Arabidopsis thaliana RPL28C Large ribosomal subunit protein eL28y

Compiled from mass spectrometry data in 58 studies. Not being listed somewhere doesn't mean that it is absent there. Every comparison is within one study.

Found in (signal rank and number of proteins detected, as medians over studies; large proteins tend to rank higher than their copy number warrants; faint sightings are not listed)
- mature pollen; no. 54 of 3700 (1 study)
- embryo; no. 120 of 1900 (1 study)
- seed; no. 620 of 4600 (2 studies, 510 to 730)
- cell suspension culture; no. 730 of 4800 (1 study)
- cultured cells; no. 650 of 3500 (3 studies, 290 to 2500)
- seedling (Arabidopsis thaliana with Actinacidiphila bryophytorum); no. 540 of 2400 (1 study)
- whole plant; no. 780 of 4600 (5 studies, 150 to 940)
- seedling (Arabidopsis thaliana with Actinacidiphila cocklensis); no. 630 of 2400 (1 study)
- seedling; no. 820 of 3800 (17 studies, middle half 520 to 1300)
- shoot; no. 950 of 4400 (5 studies, 680 to 2100)
- leaf; no. 910 of 3000 (9 studies, middle half 870 to 1200)
- root; no. 1400 of 5700 (6 studies, 490 to 2400)
- dry seed; no. 970 of 2800 (1 study)
- rosette; no. 1200 of 3100 (4 studies, 170 to 1600)

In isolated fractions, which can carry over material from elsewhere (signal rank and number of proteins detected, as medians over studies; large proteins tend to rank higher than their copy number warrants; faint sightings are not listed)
- seed, monosomes; no. 110 of 6300 (1 study)
- seed, polysomes; no. 290 of 5300 (1 study)
- leaf, membranes; no. 250 of 2600 (1 study)
- root, plasma membrane; no. 400 of 4800 (1 study)
- cell suspension culture, soluble fraction; no. 740 of 6000 (1 study)
- chloroplasts; no. 900 of 3700 (1 study)
- cultured cells, clathrin-coated vesicles; no. 920 of 3400 (1 study)

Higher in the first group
- 8 h high light vs normal light — leaves of 5-week-old Arabidopsis thaliana Col-0 plants — 1.7-fold (n=4)
- 48 h phosphate resupply vs continued phosphate starvation — shoots of Arabidopsis thaliana seedlings — 2.1-fold (n=4)

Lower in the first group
- bpg2 mutant with heterozygous uS10c deletion vs wild type — 3-day-old Arabidopsis thaliana seedlings — 1.8-fold (n=3)
- nitrogen starvation vs control with nitrogen — Arabidopsis thaliana Col-0 plants — 2-fold (n=4)
- nitrogen starvation vs control with nitrogen, in atg5 knockout — Arabidopsis thaliana plants — 2.6-fold (n=4)
- nitrogen starvation vs control with nitrogen, in atg7 knockout — Arabidopsis thaliana plants — 1.9-fold (n=4)

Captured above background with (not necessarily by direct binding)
- UV crosslinked vs non-crosslinked oligo(dT) capture — oligo(dT) RNA interactome capture pull-downs from leaves of mature Arabidopsis thaliana Col-0 plants — 3.7-fold (n=4)
- RPL18 pull-down vs Col-0 control — immunoprecipitates from total extracts of Arabidopsis thaliana seedlings — quantified only in RPL18 IP (n=2)
- RPL18 pull-down vs Col-0 control — immunoprecipitates from mitochondria-enriched fractions of Arabidopsis thaliana seedlings — quantified only in RPL18 IP (n=2)
- ERC1-TurboID pull-down vs TurboID alone — streptavidin pull-downs of biotinylated proteins from Arabidopsis thaliana seedlings expressing TurboID — 2.5-fold (n=3)